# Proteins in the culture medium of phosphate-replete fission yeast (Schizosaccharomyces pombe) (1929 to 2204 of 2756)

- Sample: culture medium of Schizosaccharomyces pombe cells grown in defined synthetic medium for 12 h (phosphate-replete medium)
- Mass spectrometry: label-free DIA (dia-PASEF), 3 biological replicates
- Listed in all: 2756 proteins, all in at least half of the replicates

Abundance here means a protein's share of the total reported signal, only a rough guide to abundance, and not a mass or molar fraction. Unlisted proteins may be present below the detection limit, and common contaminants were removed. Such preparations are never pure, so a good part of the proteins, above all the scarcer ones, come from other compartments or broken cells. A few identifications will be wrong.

ats1 (N-acetyltransferase ats1) [P79081]: 21 ppm, usual location: cytoplasm and cytosol; rfc4 (Replication factor C subunit 4) [O94449]: 21 ppm, usual location: nucleus; SPAC144.01 (Uncharacterized protein C144.01) [Q9UTM1]: 21 ppm, usual location: nucleus and nucleolus; rpl901 (Large ribosomal subunit protein uL6A) [Q10232]: 21 ppm, usual location: cytoplasm and nucleus; red1 (NURS complex subunit red1) [Q9UTR8]: 21 ppm, usual location: nucleus; SPBC16A3.17c (Uncharacterized MFS-type transporter C16A3.17c) [O42922]: 21 ppm, usual location: membrane; SPAC328.04 (Uncharacterized AAA domain-containing protein C328.04) [Q9P3U2]: 21 ppm, usual location: cytoplasm and nucleus; SPCC777.17c (Large ribosomal subunit protein bL9m) [Q9P801]: 21 ppm, usual location: mitochondrion; SPAC3H8.02 (CRAL-TRIO domain-containing protein C3H8.02) [Q10138]: 21 ppm; SPBC106.03 (UPF0744 protein C106.03) [Q9URV8]: 21 ppm, usual location: cytoplasm; atf1 (Transcription factor atf1) [P52890]: 21 ppm, usual location: nucleus; pmp31 (Plasma membrane proteolipid 31) [O74837]: 21 ppm, usual location: vacuole; pvg1 (Pyruvyl transferase 1) [Q9UT27]: 21 ppm; cys12 (Cysteine synthase 2) [P87131]: 21 ppm, usual location: mitochondrion; fcf2 (rRNA-processing protein fcf2) [O42877]: 21 ppm, usual location: nucleus and nucleolus; gcn3 (Translation initiation factor eIF2B subunit alpha) [Q9USP0]: 21 ppm, usual location: cytoplasm and cytosol; ubp3 (Probable ubiquitin carboxyl-terminal hydrolase 3) [O94269]: 21 ppm; SPCC1442.04c (Reduced meiotic recombination protein C1442.04c) [O94577]: 21 ppm, usual location: cytoplasm and nucleus; lvs1 (Beige protein homolog 1) [Q7LKZ7]: 21 ppm, usual location: cytoplasm and membrane; SPAC30C2.07 (Uncharacterized protein C30C2.07) [Q9P6K4]: 21 ppm, usual location: cytoplasm; SPAC16A10.02 (Putative RNA polymerase II transcriptional coactivator) [P87294]: 21 ppm, usual location: nucleus; ipi1 (Pre-rRNA-processing protein ipi1) [O94718]: 21 ppm, usual location: nucleus; hsp3101 (Glutathione-independent glyoxalase hsp3101) [O74914]: 21 ppm, usual location: cytoplasm and nucleus; SPAC24C9.04 (Uncharacterized protein C24C9.04) [O13964]: 21 ppm; ccc2 (Copper-transporting ATPase ccc2) [O59666]: 21 ppm, usual location: Golgi.
sib2 (L-ornithine N(5)-monooxygenase) [Q9P7T0]: 21 ppm, usual location: cytoplasm and nucleus; atp7 (ATP synthase subunit d, mitochondrial) [O94390]: 21 ppm, usual location: mitochondrion; sen1 (Helicase sen1) [Q92355]: 21 ppm, usual location: nucleus; tea2 (Kinesin-like protein tea2) [Q1MTQ1]: 21 ppm, usual location: cytoplasm and cytoskeleton; ist1 (Vacuolar protein sorting-associated protein ist1) [O74490]: 21 ppm, usual location: cytoplasm and nucleus; lsm2 (LSM complex subunit lsm2) [O94408]: 21 ppm, usual location: nucleus and cytoplasm; eif3m (Eukaryotic translation initiation factor 3 subunit M) [Q09722]: 21 ppm, usual location: cytoplasm; pnn1 (Pinin homolog 1) [Q10492]: 21 ppm, usual location: nucleus and cytoplasm; pun1 (SUR7 family protein pun1) [O13729]: 21 ppm, usual location: Golgi and cell membrane; dbp9 (ATP-dependent RNA helicase dbp9) [O60080]: 20 ppm, usual location: nucleus and nucleolus; use1 (Protein transport protein use1) [O13785]: 20 ppm, usual location: endoplasmic reticulum; blt1 (Mitosis inducer protein blt1) [O74338]: 20 ppm, usual location: cytoplasm and cytoskeleton; mic60 (MICOS complex subunit mic60) [O59725]: 20 ppm, usual location: mitochondrion; cti6 (Putative histone deacetylase complex subunit cti6) [Q1MTR4]: 20 ppm, usual location: cytoplasm and nucleus; SPBC2G2.14 (Uncharacterized protein C2G2.14) [O43013]: 20 ppm, usual location: nucleus; ins1 (INSIG family protein) [Q9Y7R5]: 20 ppm, usual location: endoplasmic reticulum; SPAC1782.03 (Uncharacterized protein C1782.03) [Q9P7H6]: 20 ppm; SPBC800.11 (Uncharacterized protein C800.11) [Q9HGL1]: 20 ppm, usual location: endoplasmic reticulum; SPCC61.03 (ATP-dependent (S)-NAD(P)H-hydrate dehydratase) [O94347]: 20 ppm, usual location: cytoplasm; SPAC2F3.14c (WW domain-containing protein C2F3.14c) [O14097]: 20 ppm, usual location: nucleus; swc4 (SWR1-complex protein 4) [O14308]: 20 ppm, usual location: nucleus; SPAC17G8.12 (Uncharacterized protein C17G8.12) [Q10324]: 20 ppm; SPAC56E4.07 (Uncharacterized N-acetyltransferase C56E4.07) [O14195]: 20 ppm, usual location: Golgi and endoplasmic reticulum; SPAC1952.17c (TBC domain-containing protein C1952.17c) [Q9URY3]: 20 ppm, usual location: cytoplasm; SPAC19G12.05 (Uncharacterized mitochondrial carrier C19G12.05) [O13844]: 20 ppm, usual location: mitochondrion.
SPBC18H10.16 (Uncharacterized transporter C18H10.16) [O60146]: 20 ppm, usual location: membrane; sod22 (Probable Na(+)/H(+) antiporter C3A11.09) [O14123]: 20 ppm, usual location: membrane; SPBC31F10.10c (MYND-type zinc finger protein C31F10.10c) [P87311]: 20 ppm, usual location: nucleus and cytoplasm; mak5 (ATP-dependent RNA helicase mak5) [O74393]: 20 ppm, usual location: nucleus and nucleolus; SPCC550.01c (Coiled-coil-helix-coiled-coil-helix domain-containing protein C550.01c) [O59799]: 20 ppm, usual location: cytoplasm and nucleus; rcf2 (Respiratory supercomplex factor 2 homolog C1565.01) [Q9P3B2]: 20 ppm, usual location: mitochondrion and membrane; nhp2 (H/ACA ribonucleoprotein complex subunit nhp2) [Q9P7H0]: 20 ppm, usual location: nucleus and nucleolus; spn2 (Septin homolog spn2) [Q09116]: 20 ppm, usual location: cytoplasm and cell cortex; dea2 (Adenine deaminase) [Q9P6I7]: 20 ppm, usual location: cytoplasm and nucleus; fic1 (Ingression protein fic1) [O94701]: 20 ppm, usual location: cytoplasm and nucleus; SPBC12C2.11 (Probable glutamine--fructose-6-phosphate aminotransferase [isomerizing]) [Q09740]: 20 ppm; SPBC1773.17c (Putative 2-hydroxyacid dehydrogenase C1773.17c) [O94574]: 20 ppm; moc3 (Transcriptional regulatory protein moc3) [Q9UT46]: 20 ppm, usual location: nucleus; SPBC1703.13c (Probable mitochondrial phosphate carrier protein) [Q9P7V8]: 20 ppm, usual location: mitochondrion; rps2602 (Small ribosomal subunit protein eS26B) [Q9UTG4]: 20 ppm, usual location: cytoplasm; css1 (Inositol phosphosphingolipids phospholipase C) [O74369]: 20 ppm, usual location: cell membrane and endoplasmic reticulum; med21 (Mediator of RNA polymerase II transcription subunit 21) [O94376]: 20 ppm, usual location: nucleus; chr2 (Chitin synthase regulatory factor 2) [O94486]: 20 ppm, usual location: membrane; thi4 (Probable thiamine biosynthetic bifunctional enzyme) [P40386]: 20 ppm; ggt1 (Glutathione hydrolase proenzyme 1) [Q9US04]: 20 ppm, usual location: endoplasmic reticulum; rga2 (Probable Rho-type GTPase-activating protein 2) [Q10164]: 20 ppm, usual location: nucleus; SPAC1071.05 (Histidine protein methyltransferase 1) [Q9UTQ8]: 20 ppm, usual location: cytoplasm and nucleus; tsr1 (Ribosome biogenesis protein tsr1) [O13956]: 20 ppm, usual location: cytoplasm and nucleus; eaf7 (Probable chromatin modification-related protein eaf7) [O42924]: 20 ppm, usual location: nucleus; SPBC1778.03c (NAD-capped RNA hydrolase) [Q9Y7J0]: 19 ppm.
cuf1 (Metal-binding regulatory protein cuf1) [Q09728]: 19 ppm, usual location: cytoplasm and nucleus; isp7 (Sexual differentiation process protein isp7) [P40902]: 19 ppm; gde1 (Glycerophosphocholine phosphodiesterase gde1) [Q9C104]: 19 ppm, usual location: cytoplasm; rpb1 (DNA-directed RNA polymerase II subunit rpb1) [P36594]: 19 ppm, usual location: nucleus; afg2 (ATPase family gene 2 protein) [O60058]: 19 ppm, usual location: cytoplasm; rad15 (General transcription and DNA repair factor IIH helicase subunit XPD) [P26659]: 19 ppm, usual location: nucleus; psh3 (Secretory component protein psh3) [Q9Y876]: 19 ppm, usual location: endoplasmic reticulum; tup11 (Transcriptional repressor tup11) [Q09715]: 19 ppm, usual location: nucleus; sec20 (Protein transport protein sec20) [O42852]: 19 ppm, usual location: endoplasmic reticulum; dap1 (Cytochrome P450 regulator dap1) [O13995]: 19 ppm, usual location: endoplasmic reticulum and membrane; idh1 (Isocitrate dehydrogenase [NAD] subunit 1, mitochondrial) [O13696]: 19 ppm, usual location: mitochondrion; SPAC1F7.09c (Probable allantoicase) [Q09913]: 19 ppm; hrp3 (Chromodomain helicase hrp3) [O14139]: 19 ppm, usual location: nucleus; SPAC694.03 (Putative nicotinamide mononucleotide adenylyltransferase) [Q9P7T7]: 19 ppm, usual location: cytoplasm and nucleus; SPBC3B8.04c (Uncharacterized transporter C3B8.04c) [O59712]: 19 ppm, usual location: endoplasmic reticulum; gef2 (Rho guanine nucleotide exchange factor gef2) [Q09733]: 19 ppm, usual location: cytoplasm and cytoskeleton; nhm1 (m7GpppX diphosphatase) [Q9P7C9]: 19 ppm, usual location: cytoplasm and nucleus; snx3 (Sorting nexin-3) [O94291]: 19 ppm, usual location: cytoplasm and Golgi; atp20 (ATP synthase subunit g, mitochondrial) [Q09774]: 19 ppm, usual location: mitochondrion; rcl1 (rRNA processing protein rcl1) [Q09870]: 19 ppm, usual location: nucleus and nucleolus; spp42 (Pre-mRNA-splicing factor spp42) [O14187]: 19 ppm, usual location: nucleus; aro7 (Chorismate mutase) [O13739]: 19 ppm, usual location: cytoplasm; sgf29 (SAGA complex subunit Sgf29) [Q9USW9]: 19 ppm, usual location: cytoplasm and nucleus; mrpl44 (Large ribosomal subunit protein mL53) [P62506]: 19 ppm, usual location: mitochondrion; rpl3702/rpl3703 (Large ribosomal subunit protein eL37B) [P05733]: 19 ppm, usual location: cytoplasm.
SPBC216.03 (UPF0659 protein C216.03) [Q9Y7K0]: 19 ppm, usual location: cytoplasm and nucleus; spe2 (S-adenosylmethionine decarboxylase proenzyme) [Q9P7E3]: 19 ppm; ale1 (Lysophospholipid acyltransferase) [O42916]: 19 ppm, usual location: endoplasmic reticulum and microsome membrane; vps15 (Serine/threonine-protein kinase vps15) [O42900]: 19 ppm; atp16 (ATP synthase subunit delta, mitochondrial) [Q9P6R6]: 19 ppm, usual location: mitochondrion; adn1 (Adhesion defective protein 1) [O74364]: 19 ppm, usual location: nucleus; SPAC3A11.07 (Probable NADH-ubiquinone oxidoreductase C3A11.07, mitochondrial) [O14121]: 19 ppm, usual location: mitochondrion; SPBC1683.05 (Uncharacterized permease C1683.05) [Q9P6J5]: 19 ppm, usual location: Golgi; rsm19 (Small ribosomal subunit protein uS19m) [Q9US30]: 18 ppm, usual location: mitochondrion; mrpl1 (Large ribosomal subunit protein uL1m) [Q9P6M9]: 18 ppm, usual location: mitochondrion; ptc2 (Protein phosphatase 2C homolog 2) [Q09172]: 18 ppm, usual location: nucleus and cytoplasm; vma5 (V-type proton ATPase subunit C) [Q9HDW6]: 18 ppm, usual location: cytoplasm and vacuole; ypt2 (GTP-binding protein ypt2) [P17609]: 18 ppm, usual location: cell membrane; SPCC1739.04c (Uncharacterized protein C1739.04c) [O74466]: 18 ppm, usual location: membrane; spm1 (Mitogen-activated protein kinase spm1) [Q92398]: 18 ppm; spe1 (Ornithine decarboxylase) [Q9UQW9]: 18 ppm, usual location: cytoplasm; aur1 (Inositol phosphorylceramide synthase catalytic subunit aur1) [Q10142]: 18 ppm, usual location: Golgi; SPAC3A12.02 (Putative inorganic pyrophosphatase C3A12.02) [P87118]: 18 ppm, usual location: cytoplasm; prp4 (Serine/threonine-protein kinase prp4) [Q07538]: 18 ppm; taf6 (SAGA complex/transcription factor TFIID complex subunit Taf6) [O74462]: 18 ppm, usual location: nucleus; SPCC18.17c (Uncharacterized protein C18.17c) [O74867]: 18 ppm, usual location: cytoplasm and nucleus; mrpl7 (Large ribosomal subunit protein uL5m) [O14337]: 18 ppm, usual location: mitochondrion; exo70 (Exocyst complex component exo70) [Q10339]: 18 ppm; spg1 (Septum-promoting GTP-binding protein 1) [P87027]: 18 ppm; pta1 (mRNA cleavage and polyadenylation specificity factor complex subunit pta1) [Q10222]: 18 ppm, usual location: nucleus.
SPAC1327.01c (Uncharacterized transcriptional regulatory protein C1327.01c) [Q1MTM9]: 18 ppm, usual location: cytoplasm and nucleus; sua7 (Transcription initiation factor IIB) [O13749]: 18 ppm, usual location: nucleus; hrk1 (Serine/threonine-protein kinase haspin homolog hrk1) [O13924]: 18 ppm, usual location: cytoplasm and chromosome; ste4 (Sexual differentiation protein ste4) [P36622]: 18 ppm; qtr2 (Queuine tRNA-ribosyltransferase accessory subunit 2) [O14096]: 18 ppm, usual location: cytoplasm; SPBC582.10c (Uncharacterized ATP-dependent helicase C582.10c) [Q10332]: 18 ppm, usual location: nucleus; SPCC569.05c (Uncharacterized transporter C569.05c) [Q9Y7S4]: 18 ppm, usual location: endoplasmic reticulum and Golgi; ain1 (Alpha-actinin-like protein 1) [O13728]: 18 ppm, usual location: cytoplasm and cytoskeleton; snf22 (SWI/SNF chromatin-remodeling complex subunit snf22) [O94421]: 18 ppm, usual location: nucleus; orb6 (Serine/threonine-protein kinase orb6) [O13310]: 18 ppm; SPCC1223.09 (Uricase) [O74409]: 18 ppm, usual location: peroxisome and cytoplasm; orc4 (Origin recognition complex subunit 4) [Q9Y794]: 18 ppm, usual location: nucleus; SPAC323.04 (Uncharacterized ABC transporter ATP-binding protein C323.04) [Q9UT95]: 18 ppm, usual location: mitochondrion; ash2 (Set1 complex component ash2) [O60070]: 18 ppm, usual location: nucleus; SPBC365.09c (KIN17-like protein) [Q9Y7X9]: 18 ppm, usual location: nucleus and nucleolus; mug58 (Uncharacterized kinase mug58) [Q9UUH3]: 18 ppm, usual location: cytoplasm and nucleus; med4 (Mediator of RNA polymerase II transcription subunit 4) [Q9Y821]: 18 ppm, usual location: nucleus; smg1 (Small nuclear ribonucleoprotein G) [O74966]: 18 ppm, usual location: nucleus and cytoplasm; SPAC167.07c (Probable E3 ubiquitin protein ligase C167.07c) [Q1K9C4]: 18 ppm, usual location: cytoplasm and nucleus; erg7 (Lanosterol synthase erg7) [Q10231]: 18 ppm, usual location: lipid droplet and endoplasmic reticulum; tfb1 (General transcription and DNA repair factor IIH subunit tfb1) [O13745]: 18 ppm, usual location: nucleus; nmd3 (60S ribosomal export protein nmd3) [Q09817]: 18 ppm, usual location: cytoplasm and nucleus; SPAC27D7.02c (GRIP and coiled-coil domain-containing protein C27D7.02c) [O42657]: 18 ppm, usual location: cytoplasm; nep1 (NEDD8-specific protease 1) [O42980]: 18 ppm, usual location: cytoplasm; SPAC24C9.02c (Putative holocytochrome-c1 synthase) [O13962]: 18 ppm, usual location: mitochondrion.
rib4 (6,7-dimethyl-8-ribityllumazine synthase) [Q9UUB1]: 18 ppm; pol1 (DNA polymerase alpha catalytic subunit) [P28040]: 18 ppm, usual location: nucleus; mug57 (FAS1 domain-containing protein mug57) [Q9Y801]: 18 ppm, usual location: cytoplasm and nucleus; N118 (Uncharacterized protein C31G5.21) [Q92363]: 17 ppm; rga4 (Probable Rho-type GTPase-activating protein 4) [O74360]: 17 ppm; sec28 (Probable coatomer subunit epsilon) [O74767]: 17 ppm, usual location: cytoplasm and Golgi; elp3 (Elongator complex protein 3) [O14023]: 17 ppm, usual location: cytoplasm; uga1 (4-aminobutyrate aminotransferase) [O13837]: 17 ppm, usual location: cytoplasm; mrpl28 (Large ribosomal subunit protein mL40) [O14181]: 17 ppm, usual location: mitochondrion; ncs6 (Cytoplasmic tRNA 2-thiolation protein 1) [O94282]: 17 ppm, usual location: cytoplasm; mcm5 (DNA replication licensing factor mcm5) [P41389]: 17 ppm, usual location: nucleus; SPCC965.14c (Probable cytosine deaminase) [O59834]: 17 ppm, usual location: cytoplasm and nucleus; SPAC11G7.01 (Uncharacterized serine-rich protein C11G7.01) [O13695]: 17 ppm, usual location: membrane; ucp12 (Putative ATP-dependent RNA helicase ucp12) [O94536]: 17 ppm, usual location: cytoplasm; SPCC553.02 (Putative glutamine-dependent NAD(+) synthetase) [O74940]: 17 ppm; erg9 (Squalene synthase) [P36596]: 17 ppm, usual location: endoplasmic reticulum; cwf15 (Pre-mRNA-splicing factor cwf15) [P78794]: 17 ppm, usual location: nucleus; xdj1 (DnaJ protein homolog xdj1) [O94657]: 17 ppm, usual location: endoplasmic reticulum; toc1 (Target of rapamycin complex 1 subunit toc1) [Q9HDW0]: 17 ppm, usual location: cytoplasm; SPBC1D7.01 (Probable prefoldin subunit 1) [O14334]: 17 ppm; ngg1 (SAGA complex subunit Ngg1) [Q9USU8]: 17 ppm, usual location: nucleus; SPAC12B10.02c (Uncharacterized protein C12B10.02c) [Q10436]: 17 ppm, usual location: membrane; SPBC83.13 (Uncharacterized mitochondrial carrier C83.13) [P78763]: 17 ppm, usual location: mitochondrion; ell1 (RNA polymerase II elongation factor ell1) [Q9P7X2]: 17 ppm, usual location: nucleus; mug70 (Meiotically up-regulated gene 70 protein) [O13965]: 17 ppm, usual location: cytoplasm and nucleus.
ppr8 (Pentatricopeptide repeat-containing protein 8, mitochondrial) [O94615]: 17 ppm, usual location: mitochondrion; sua5 (Threonylcarbamoyl-AMP synthase) [O94530]: 17 ppm, usual location: cytoplasm and nucleus; dpb4 (DNA polymerase epsilon subunit D) [P87174]: 17 ppm, usual location: nucleus; set5 (Histone-lysine N-methyltransferase set5) [O74467]: 17 ppm, usual location: nucleus and chromosome; SPAC1071.09c (Uncharacterized J domain-containing protein SPAC1071.09c) [Q9UTQ5]: 17 ppm, usual location: nucleus and nucleolus; SPCC825.05c (PWI domain-containing protein C825.05c) [Q9USH5]: 17 ppm, usual location: nucleus; SPAC144.16 (MIP18 family protein C144.16) [Q9UTL0]: 17 ppm; les1 (Nuclear bridge Ish domain protein les1) [O94559]: 17 ppm, usual location: nucleus; imp4 (U3 small nucleolar ribonucleoprotein protein imp4) [O13823]: 17 ppm, usual location: nucleus and nucleolus; msy2 (Mechanosensitive ion channel protein Msy2) [O14050]: 17 ppm, usual location: endoplasmic reticulum; rsv2 (Zinc finger protein rsv2) [Q9Y815]: 17 ppm, usual location: nucleus; mef1 (Elongation factor G, mitochondrial) [Q9USZ1]: 17 ppm, usual location: mitochondrion; SPBC4B4.01c (Pantothenate kinase) [O74962]: 17 ppm, usual location: cytoplasm and nucleus; rbp28 (Pre-rRNA-processing protein pno1) [O14044]: 17 ppm, usual location: cytoplasm and nucleus; mxr1 (Probable peptide methionine sulfoxide reductase) [Q09859]: 17 ppm, usual location: cytoplasm and nucleus; cul1 (Cullin-1) [O13790]: 17 ppm, usual location: cytoplasm; tam8 (Uncharacterized protein tam8) [G2TRQ2]: 17 ppm; peg1 (Protein peg1) [O42874]: 17 ppm, usual location: cytoplasm and cytoskeleton; SPBC30D10.14 (Uncharacterized AIM2 family protein C30D10.14) [O14359]: 17 ppm, usual location: cytoplasm and nucleus; ppc89 (Spindle pole body protein ppc89) [Q10218]: 17 ppm, usual location: cytoplasm and cytoskeleton; rpl102 (Large ribosomal subunit protein uL1A) [O14363]: 17 ppm, usual location: cytoplasm; SPAC15A10.07 (Uncharacterized protein C15A10.07) [O13727]: 16 ppm, usual location: cytoplasm and nucleus; sif2 (Sad1-interacting factor 2) [O74446]: 16 ppm, usual location: nucleus; vps1302 (Intermembrane lipid transfer protein vps1302) [O42926]: 16 ppm, usual location: Golgi; tah18 (NADPH-dependent diflavin oxidoreductase 1) [O94613]: 16 ppm, usual location: cytoplasm and mitochondrion.
rsm7 (Small ribosomal subunit protein uS7m) [O13744]: 16 ppm, usual location: mitochondrion; SPAC664.13 (Uncharacterized protein C664.13) [Q9US01]: 16 ppm, usual location: cytoplasm and nucleus; bms1 (Ribosome biogenesis protein bms1) [O94653]: 16 ppm, usual location: nucleus and nucleolus; cyp7 (Peptidylprolyl isomerase cyp7) [O42941]: 16 ppm, usual location: cytoplasm and nucleus; SPAC2F3.16 (Uncharacterized RING finger protein C2F3.16) [O14099]: 16 ppm; mad1 (Spindle assembly checkpoint component mad1) [P87169]: 16 ppm, usual location: nucleus; rxt3 (Transcriptional regulatory protein rxt3) [O94707]: 16 ppm, usual location: nucleus; SPBC1709.19c (NifU-like protein C1709.19c) [Q9UUB8]: 16 ppm; hgh1 (Protein HGH1 homolog) [Q10498]: 16 ppm; hif2 (Set3 complex subunit hif2) [O74845]: 16 ppm, usual location: cytoplasm and nucleus; SPAC13G7.11 (Uncharacterized protein C13G7.11) [Q10275]: 16 ppm; psd2 (Phosphatidylserine decarboxylase proenzyme 2, mitochondrial) [Q9UTB5]: 16 ppm, usual location: mitochondrion and nucleus; hus5 (SUMO-conjugating enzyme ubc9) [P40984]: 16 ppm, usual location: nucleus; SPBC4F6.14 (Uncharacterized RNA-binding protein C4F6.14) [O74400]: 16 ppm, usual location: nucleus and nucleolus; mrp51 (Small ribosomal subunit protein bS1m) [O42855]: 16 ppm, usual location: mitochondrion; SPBC16E9.09c (Uncharacterized membrane protein C16E9.09c) [O14324]: 16 ppm, usual location: Golgi and endoplasmic reticulum; SPBC16A3.16 (Mitochondrial protein pet191 homolog) [O42921]: 16 ppm, usual location: mitochondrion; SPAC1805.16c (Putative purine nucleoside phosphorylase) [Q9UTG1]: 16 ppm, usual location: cytoplasm and nucleus; cox16 (Cytochrome c oxidase assembly protein cox16, mitochondrial) [Q9UTK1]: 16 ppm, usual location: mitochondrion; SPBC216.04c (Uncharacterized protein C216.04c) [Q9Y7K1]: 16 ppm, usual location: cytoplasm and nucleus; SPAC3F10.08c (Uncharacterized protein C3F10.08c) [Q10183]: 16 ppm; cym1 (Presequence protease, mitochondrial) [O42908]: 16 ppm, usual location: mitochondrion; aes1 (Antisense-enhancing sequence 1) [Q8NIL3]: 16 ppm; bdc1 (Bromodomain-containing protein 1) [O74350]: 16 ppm, usual location: nucleus; SPAC15E1.10 (Silencing boundary-establishment protein FUB1-like protein) [Q9UTI1]: 16 ppm, usual location: cytoplasm and nucleus.
pmo25 (Mo25-like protein) [Q9P7Q8]: 16 ppm; oac1 (Mitochondrial oxaloacetate transport protein) [Q9UTN1]: 16 ppm, usual location: mitochondrion; ppk6 (Serine/threonine-protein kinase ppk6) [Q9UTH3]: 16 ppm, usual location: cytoplasm and nucleus; tim10 (Mitochondrial import inner membrane translocase subunit tim10) [Q9UTE9]: 15 ppm, usual location: mitochondrion; cis4 (Probable zinc transporter cis4) [Q9HGQ3]: 15 ppm, usual location: endoplasmic reticulum and Golgi; gcv2 (Putative glycine dehydrogenase (decarboxylating), mitochondrial) [Q09785]: 15 ppm, usual location: mitochondrion; ubp5 (Ubiquitin carboxyl-terminal hydrolase 5) [Q09879]: 15 ppm, usual location: nucleus; gtb1 (Glucosidase 2 subunit beta) [Q9USH8]: 15 ppm, usual location: endoplasmic reticulum; gal1 (Galactokinase) [Q9HDU2]: 15 ppm; ppk1 (Serine/threonine-protein kinase ppk1) [Q9HFF4]: 15 ppm; fhl1 (Fork head transcription factor 1) [O14270]: 15 ppm, usual location: nucleus; SPAC4G8.07c (tRNA (uracil(54)-C(5))-methyltransferase) [Q09833]: 15 ppm; SPBC17D1.01 (Uncharacterized protein C17D1.01) [Q10207]: 15 ppm; tpp1 (Trehalose-phosphatase) [P78875]: 15 ppm; mak1 (Peroxide stress-activated histidine kinase mak1) [Q9P7Q7]: 15 ppm, usual location: cytoplasm; mcm7 (DNA replication licensing factor mcm7) [O75001]: 15 ppm, usual location: nucleus; pof1 (F-box/WD repeat-containing protein pof1) [P87053]: 15 ppm, usual location: nucleus; snf59 (SWI/SNF global transcription activator complex subunit snf59) [O74792]: 15 ppm, usual location: nucleus; SPAC25H1.08c (Uncharacterized WD repeat-containing protein C25H1.08c) [O13982]: 15 ppm, usual location: cytoplasm and nucleus; rpn9 (Probable 26S proteasome regulatory subunit rpn9) [Q9US13]: 15 ppm; prp28 (Pre-mRNA-splicing ATP-dependent RNA helicase prp28) [Q9Y7T7]: 15 ppm, usual location: cytoplasm and nucleus; SPBC29B5.04c (Uncharacterized protein C29B5.04c) [Q9HGP1]: 15 ppm, usual location: Golgi; SPAC26H5.07c (Uncharacterized protein C26H5.07c) [O13989]: 15 ppm, usual location: membrane; SPCC162.03 (Uncharacterized oxidoreductase C162.03) [O74628]: 15 ppm, usual location: cytoplasm; mug174 (Coilin) [O74434]: 15 ppm, usual location: cytoplasm and nucleus.
gsk31 (Protein kinase gsk31) [Q9URT9]: 15 ppm; bun62 (UBP9-binding protein bun62) [Q10437]: 15 ppm, usual location: nucleus and cytoplasm; SPBC29A10.10c (Uncharacterized ATP-dependent helicase C29A10.10c) [O94387]: 15 ppm, usual location: nucleus; ade5 (Phosphoribosylglycinamide formyltransferase) [Q9UUK7]: 15 ppm; arg7 (Argininosuccinate lyase) [P40369]: 15 ppm; atp19 (ATP synthase subunit K, mitochondrial) [C6Y4A3]: 15 ppm, usual location: mitochondrion; gls2 (Glucosidase 2 subunit alpha) [Q9US55]: 15 ppm, usual location: endoplasmic reticulum; bub1 (Spindle assembly checkpoint serine/threonine-protein kinase bub1) [O94751]: 15 ppm, usual location: nucleus and chromosome; utp10 (U3 small nucleolar RNA-associated protein 10) [O60179]: 15 ppm, usual location: nucleus and nucleolus; pic1 (Inner centromere protein pic1) [Q1MTN3]: 15 ppm, usual location: nucleus and cytoplasm; sck1 (Serine/threonine-protein kinase sck1) [P50530]: 15 ppm; gto2 (Glutathione S-transferase omega-like 2) [O94524]: 15 ppm, usual location: cytoplasm and nucleus; SPBC1271.15c (Translation initiation factor IF-2, mitochondrial) [O59683]: 15 ppm, usual location: mitochondrion; set3 (SET domain-containing protein 3) [Q10362]: 15 ppm, usual location: nucleus; ptr1 (E3 ubiquitin-protein ligase ptr1) [O13834]: 15 ppm, usual location: nucleus; SPAPB1A11.03 (FMN-dependent alpha-hydroxy acid dehydrogenase PB1A11.03) [Q9HDX2]: 15 ppm, usual location: cytoplasm and nucleus; SPAPB1A10.05 (Uncharacterized protein PB1A10.05) [Q9HDY5]: 15 ppm, usual location: nucleus; SPAC6G10.10c (Uncharacterized protein C6G10.10c) [O14256]: 15 ppm; SPCC569.09 (Uncharacterized protein C569.09) [C6Y4D4]: 15 ppm; gcn5 (Histone acetyltransferase gcn5) [Q9UUK2]: 15 ppm, usual location: nucleus and cytoplasm; trp4 (Anthranilate phosphoribosyltransferase) [O60122]: 15 ppm; vps45 (Vacuolar protein sorting-associated protein 45) [Q09805]: 15 ppm, usual location: cytoplasm and nucleus; SPBC1271.09 (Probable metabolite transport protein C1271.09) [O94342]: 15 ppm, usual location: membrane; ccr4 (CCR4-Not complex 3'-5'-exoribonuclease subunit Ccr4) [O74874]: 15 ppm, usual location: cytoplasm and nucleus; SPCC736.13 (Uncharacterized oxidoreductase C736.13) [O74959]: 15 ppm.
SPAC824.09c (Uncharacterized protein C824.09c) [Q9UT34]: 15 ppm, usual location: cytoplasm and Golgi.